**Metabolites identified across pooled tissues of pomegranate (Punica granatum)**

Several tissues of the pomegranate plant were combined into a single reference sample and profiled by liquid chromatography with tandem mass spectrometry. Compounds were named by matching their fragment spectra against spectral libraries, with redundant spectra removed. Pomegranate is known for hydrolysable tannins such as punicalagins and ellagitannins, which break down to ellagic and gallic acid.

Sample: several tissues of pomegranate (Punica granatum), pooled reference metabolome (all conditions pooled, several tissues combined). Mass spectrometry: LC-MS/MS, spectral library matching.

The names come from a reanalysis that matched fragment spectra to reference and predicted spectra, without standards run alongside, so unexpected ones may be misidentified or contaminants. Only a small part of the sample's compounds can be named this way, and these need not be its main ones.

2-Isopropylmalic acid
3,5-Di-O-galloylshikimic acid
5'-Deoxy-5'-(methylsulfinyl)adenosine
5'-Methylthioadenosine
Aspartic acid
Chebulic acid
Choline
Chrysin
Citramalic acid
Citric acid
Dehydroascorbic acid
Ellagic acid
Epigallocatechin
Fructosyl-lysine
Gallic acid
Glutamic acid
Glutamine
Jasmonic acid
Meglutol
Methyl ferulate
Methyl gallate
N-Acetylphenylalanine
N6-Succinyladenosine
Pantothenic acid
Phenylalanine
Syringaldehyde
Theogallin
Tryptophan

Gallic acid, methyl gallate, theogallin, galloylshikimic acid, chebulic acid and ellagic acid all stem from the gallic acid and hydrolysable-tannin pathways typical of pomegranate. Alongside these sit ordinary primary metabolites, including amino acids, citric and citramalic acid, choline and pantothenic acid. Library matching names only a small subset of what the tissues contain, so many known pomegranate compounds were not identified.